# PECR Uncharacterized protein in Gallus gallus [F1NZH6]

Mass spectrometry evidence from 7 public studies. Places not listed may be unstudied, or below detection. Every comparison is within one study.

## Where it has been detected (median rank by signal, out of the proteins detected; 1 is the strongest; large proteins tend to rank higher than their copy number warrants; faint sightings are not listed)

- liver; rank 730 of 5300 (1 study)
- DT40 cells; rank 2500 of 5100 (2 studies, 2100 to 2900)
- chondrogenic micromass culture; rank 3600 of 5900 (1 study)
- midbrain; rank 3800 of 5800 (1 study)
- brain; rank 4400 of 6300 (1 study)

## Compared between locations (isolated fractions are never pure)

- Gallus gallus embryo cells | migrasomes (collagen) vs cell body | 2.6× higher (n=3)
- Gallus gallus embryo cells | migrasomes (trypsin) vs cell body | 3.1× higher (n=2)